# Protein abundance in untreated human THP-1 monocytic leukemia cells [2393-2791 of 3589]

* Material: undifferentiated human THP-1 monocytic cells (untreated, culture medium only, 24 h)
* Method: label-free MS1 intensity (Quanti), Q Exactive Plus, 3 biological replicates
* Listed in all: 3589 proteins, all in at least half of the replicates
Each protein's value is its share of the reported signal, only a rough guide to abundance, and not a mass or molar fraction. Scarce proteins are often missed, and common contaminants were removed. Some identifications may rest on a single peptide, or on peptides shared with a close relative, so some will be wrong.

gene,accession,abundance (ppm)
A6NIR2,A6NIR2,21
WDR26,Q9H7D7,21
AKT1,P31749,21
GCSH,P23434,21
B1ALU3,B1ALU3,21
CD276,Q5ZPR3,21
AP1S2,P56377,21
PSMG1,O95456,21
MRPS35,P82673,21
C9JQ41,C9JQ41,20
LYAR,Q9NX58,20
PPME1,Q9Y570,20
RRAGC/RRAGD,Q9HB90,20
IGBP1,P78318,20
RAB5A,P20339,20
ACSS2,Q9NR19,20
MTX1,Q13505,20
MYO6,Q9UM54,20
CYP2S1,Q96SQ9,20
RNF213,Q63HN8,20
EXOSC5,Q9NQT4,20
SEH1L,Q96EE3,20
J3KP36,J3KP36,20
WDFY1,Q8IWB7,20
NDUFS7,O75251,20
RPS4Y1,P22090,20
WDR44,Q5JSH3,20
MRPL23,Q16540,20
RAP1A,P62834,20
KYAT3,Q6YP21,20
C11orf54,Q9H0W9,20
DERA,Q9Y315,20
GPD1L,Q8N335,20
NDUFC2,O95298,20
CSTF3,Q12996,20
ARHGAP30/ARHGAP31/ARHGAP32/…,Q7Z6I6,20
UBE2A,P49459,20
MRPS31,Q92665,20
ZW10,O43264,20
CARHSP1,Q9Y2V2,20
SSR3,Q9UNL2,20
SPC25,Q9HBM1,20
DDX39A,O00148,20
MYADM,Q96S97,20
CASP8,Q14790,20
AZU1/FAM86B1,P20160,20
PYCR1,P32322,20
SLC12A9,Q9BXP2,20
PGM1,P36871,20
VPS26C,O14972,20
PIK3R4,Q99570,20
MTR,Q99707,20
SIN3A,Q96ST3,20
FES,P07332,20
COL6A1,P12109,19
ALCAM,Q13740,19
CD33,P20138,19
DNM1,Q05193,19
CNPY2,Q9Y2B0,19
DCTN4,Q9UJW0,19
SNRPB2,P08579,19
B8ZZC5,B8ZZC5,19
M0R026,M0R026,19
IDH3G,P51553,19
GOLGA2,Q08379,19
RAB11FIP1/RAB11FIP2,Q6WKZ4,19
H7C4L3,H7C4L3,19
CDK9,P50750,19
ZC3H18,Q86VM9,19
F5GZY1,F5GZY1,19
ENG,P17813,19
TNFAIP2,Q03169,19
PPIL3,Q9H2H8,19
PDHX,O00330,19
BDH1,Q02338,19
ITGAX,P20702,19
EIF4E2,O60573,19
DNAJC2,Q99543,19
BMP8A/BMP8B,Q7Z5Y6,19
USP9X,Q93008,19
SEC24A,O95486,19
PTGES2,Q9H7Z7,19
ARSB,P15848,19
DDX23,Q9BUQ8,19
SG223_HUMAN,SG223_HUMAN,19
SPR,P35270,19
CHKB,Q9Y259,19
FNTB,P49356,19
TMEM30A,Q9NV96,19
DDI2,Q5TDH0,19
ISOC1,Q96CN7,19
FAM98A,Q8NCA5,19
CYBB,P04839,19
BST2,Q10589,19
MPP1,Q00013,19
G5EA44,G5EA44,19
EML2,O95834,19
PPIG,Q13427,18
GNA11/GNA14/GNAQ,P29992,18
MRPL50,Q8N5N7,18
GAMT,Q14353,18
SLC30A7,Q8NEW0,18
SIRPA/SIRPB1,P78324,18
IFI16/PYHIN1,Q16666,18
ANKFY1,Q9P2R3,18
ZNF598,Q86UK7,18
NT5DC1,Q5TFE4,18
CCS,O14618,18
FCGR2A/FCGR2C,P12318,18
DCTD,P32321,18
RRAGA/RRAGB,Q7L523,18
VPS36,Q86VN1,18
GTPBP1,O00178,18
BCL2L13,Q9BXK5,18
LSM14A,Q8ND56,18
UBA5,Q9GZZ9,18
THOC3,Q96J01,18
KIF22,Q14807,18
SRA1,Q9HD15,18
ADNP,Q9H2P0,18
TRMT1,Q9NXH9,18
K7ELS0,K7ELS0,18
MRPL43,Q8N983,18
ARFGEF1,Q9Y6D6,18
MAPKAPK2,P49137,18
TUBGCP2,Q9BSJ2,18
HGS,O14964,18
TGOLN2,O43493,18
UBE3A,Q05086,18
HDAC2,Q92769,18
RBM19,Q9Y4C8,18
DDX10,Q13206,18
HEATR5B,Q9P2D3,18
TSR1,Q2NL82,18
HVCN1,Q96D96,18
DDA1,Q9BW61,18
RPRD1A,Q96P16,18
POLR2L,P62875,18
LY75,O60449,18
PLA2G4A,P47712,18
PITRM1,Q5JRX3,18
RRP15,Q9Y3B9,18
NUDT16,Q96DE0,18
ARFGAP1,Q8N6T3,17
SLC7A1/SLC7A2,P30825,17
ESCO2,Q56NI9,17
ALG5,Q9Y673,17
MRPL2,Q5T653,17
ANKHD1,Q8IWZ3,17
SNRPF,P62306,17
HAX1,O00165,17
ITPA,Q9BY32,17
CENPV,Q7Z7K6,17
NDUFS5,O43920,17
PBXIP1,Q96AQ6,17
SMAD2/SMAD3/SMAD9,Q15796,17
SUMO2,P61956,17
RRP12,Q5JTH9,17
VLDLR,P98155,17
CMC2_HUMAN,CMC2_HUMAN,17
MRPL11,Q9Y3B7,17
C9J2G0,C9J2G0,17
MRPL48,Q96GC5,17
CD74,P04233,17
RPS4Y2,Q8TD47,17
PTCD3,Q96EY7,17
MRPL58,Q14197,17
J3QLT9,J3QLT9,17
EVI2B,P34910,17
NTMT1,Q9BV86,17
NCK1,P16333,17
ZCCHC3,Q9NUD5,17
DHCR7,Q9UBM7,17
PEX14,O75381,17
B4DY08,B4DY08,17
UBR1,Q8IWV7,17
HYI,Q5T013,17
FOXRED1,Q96CU9,17
RB1,P06400,17
MRPL16,Q9NX20,17
SF3A2,Q15428,17
SMARCB1,Q12824,17
DNM1L,O00429,17
STAU2,Q9NUL3,17
NSUN5/NSUN5P2,Q96P11,17
EIF2D,P41214,16
ARHGEF7,Q14155,16
ADD1,P35611,16
NAAA,Q02083,16
HSPA14,Q0VDF9,16
TFCP2/TFCP2L1,Q12800,16
MIEN1,Q9BRT3,16
PPIP5K2/PPIP5K1,O43314,16
STUB1,Q9UNE7,16
TSPOAP1,O95153,16
WDR18,Q9BV38,16
PLGLA/PLGLB1/PLG,Q15195,16
PPP1R21,Q6ZMI0,16
ZEB2,O60315,16
SLC35B2,Q8TB61,16
COMMD3,Q9UBI1,16
CNOT7,Q9UIV1,16
F105B_HUMAN,F105B_HUMAN,16
PTPN23,Q9H3S7,16
PPP1R12A,O14974,16
MPCP_HUMAN,MPCP_HUMAN,16
NMD3,Q96D46,16
H0YDJ3,H0YDJ3,16
GTF2F1,P35269,16
EMC2,Q15006,16
LAMTOR5,O43504,16
SAMD9,Q5K651,16
CLASP1,Q7Z460,16
NBEAL2,Q6ZNJ1,16
HSPA1L,P34931,16
QTRT1,Q9BXR0,16
DBT,P11182,16
CPNE2,Q96FN4,16
CPOX,P36551,16
EPHX2,P34913,16
THEMIS2,Q5TEJ8,16
JMJD6,Q6NYC1,16
POU2F1/POU2F2/POU2F3,P14859,16
COL23A1,Q86Y22,16
KIF20B,Q96Q89,16
POGZ,Q7Z3K3,16
D6R941,D6R941,16
NRBP1,Q9UHY1,16
PSPH,P78330,16
DNAJC13,O75165,16
RBM22,Q9NW64,16
CMPK2,Q5EBM0,16
MFAP1,P55081,16
SYNE1,Q8NF91,16
PPP1R14B,Q96C90,16
FXN,Q16595,16
RARS2,Q5T160,16
PRKRA,O75569,16
MON2,Q7Z3U7,16
TMEM126A,Q9H061,15
JAGN1,Q8N5M9,15
KRI1,Q8N9T8,15
SP100,P23497,15
TBL2,Q9Y4P3,15
PLAUR,Q03405,15
ELP1,O95163,15
SEL1L,Q9UBV2,15
CDKN2AIPNL,Q96HQ2,15
TRIM21,P19474,15
CRELD2,Q6UXH1,15
NPC1,O15118,15
SAFB2,Q14151,15
MLL2_HUMAN,MLL2_HUMAN,15
NUBP1,P53384,15
FN3KRP,Q9HA64,15
NGDN,Q8NEJ9,15
PIH1D1,Q9NWS0,15
INTS9,Q9NV88,15
NUP188,Q5SRE5,15
STAT2,P52630,15
BPNT2,Q9NX62,15
MRPS9,P82933,15
NCAPG2,Q86XI2,15
MYG1,Q9HB07,15
STAG2,Q8N3U4,15
CHRAC1,Q9NRG0,15
MBD2,Q9UBB5,15
UBQLN1,Q9UMX0,15
NIBL1_HUMAN,NIBL1_HUMAN,15
CYTH4,Q9UIA0,15
INTS6,Q9UL03,15
GRSF1,Q12849,15
CLN6,Q9NWW5,15
USP47,Q96K76,15
POLR2D,O15514,15
RRP7A/RRP7BP,Q9Y3A4,15
UTP15,Q8TED0,15
GYG1,P46976,15
USP4,Q13107,15
CCDC22,O60826,15
NDUFAF3,Q9BU61,15
FLAD1,Q8NFF5,15
CTNNA1,P35221,15
COIL,P38432,15
TLR2,O60603,15
UBE2J1,Q9Y385,15
ARHL2_HUMAN,ARHL2_HUMAN,15
E9PGY2,E9PGY2,15
DOK3,Q7L591,15
CLPP,Q16740,15
NUP37,Q8NFH4,15
AK6,Q9Y3D8,15
AGT,P01019,15
NDC80,O14777,15
NOP9,Q86U38,14
LST1,O00453,14
PXMP2,Q9NR77,14
LMAN2L,Q9H0V9,14
CHCHD4,Q8N4Q1,14
ICAM1,P05362,14
EGLN1/EGLN3,Q9GZT9,14
LEO1,Q8WVC0,14
M0QZ12,M0QZ12,14
H0Y2X1,H0Y2X1,14
ETHE1,O95571,14
WDR75,Q8IWA0,14
SEC62,Q99442,14
IMP3,Q9NV31,14
ISOC2,Q96AB3,14
GBA1,P04062,14
ALDH4A1,P30038,14
AACS,Q86V21,14
RBBP5,Q15291,14
AARSD1,Q9BTE6,14
KBTBD11,O94819,14
CEBPA,P49715,14
MBD3,O95983,14
SLC29A1,Q99808,14
IKBIP,Q70UQ0,14
WDR82,Q6UXN9,14
PPP1R3G,B7ZBB8,14
RMDN3,Q96TC7,14
EMC4,Q5J8M3,14
NCF1B/NCF1C/NCF1,A6NI72,14
DDX20,Q9UHI6,14
F11R,Q9Y624,14
WDR74,Q6RFH5,14
ACOT8,O14734,14
GDAP2,Q9NXN4,14
LRRC57,Q8N9N7,14
LNPEP,Q9UIQ6,14
EEF1A2,Q05639,14
PCCB,P05166,14
STRN,O43815,14
ASL,P04424,14
SIPA1,Q96FS4,14
HOOK3,Q86VS8,14
CLPTM1,O96005,14
MPI,P34949,14
QTRT2,Q9H974,14
DUOX1/DUOX2,Q9NRD9,14
BMP2K,Q9NSY1,13
GPKOW,Q92917,13
SCAMP1,O15126,13
MOV10,Q9HCE1,13
BAG1,Q99933,13
VPS4A,Q9UN37,13
KPNA2,P52292,13
COG5,Q9UP83,13
GATC,O43716,13
ICAM3,P32942,13
FMR1,Q06787,13
LRBA/NBEA,P50851,13
DPM3,Q9P2X0,13
FLI1,Q01543,13
CBLB,Q13191,13
PTPRJ,Q12913,13
NDUFA12,Q9UI09,13
RHOT1,Q8IXI2,13
NUP153,P49790,13
CD2BP2,O95400,13
PSD4,Q8NDX1,13
TRIP11,Q15643,13
AATF,Q9NY61,13
TUBB4A,P04350,13
DAGLB,Q8NCG7,13
C9J7P5,C9J7P5,13
RPIA,P49247,13
FCGR1A/FCGR1BP,P12314,13
CYP51A1,Q16850,13
VPS33B,Q9H267,13
NCAPD3,P42695,13
BUB1B,O60566,13
MRPL46,Q9H2W6,13
DDX41,Q9UJV9,13
MARCKSL1,P49006,13
TIMMDC1,Q9NPL8,13
RRP8,O43159,13
TTI1,O43156,13
TES,Q9UGI8,13
MTA1,Q13330,13
DIAPH2,O60879,13
BCKDHB,P21953,13
PAK1,Q13153,13
BRD4,O60885,12
YKT6,O15498,12
TEX10,Q9NXF1,12
VPS33A,Q96AX1,12
HTRA2/HTRA3,O43464,12
YY1/YY2/ZFP42,P25490,12
G3V1B6,G3V1B6,12
H7BY37,H7BY37,12
SETD3,Q86TU7,12
NLRX1,Q86UT6,12
CGGBP1,Q9UFW8,12
TMEM11,P17152,12
CCDC124,Q96CT7,12
K7ENA3,K7ENA3,12
RRP9,O43818,12